Neurospora crassa spe-3 Spermidine synthase

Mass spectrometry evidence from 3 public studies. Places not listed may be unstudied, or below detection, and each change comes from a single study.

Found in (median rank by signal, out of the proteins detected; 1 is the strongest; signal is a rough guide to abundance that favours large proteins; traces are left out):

cultured cells	rank 150 of 3200 (2 studies, 150 to 160)
mycelium	rank 220 of 3600 (1 study)
conidia	rank 280 of 3600 (1 study)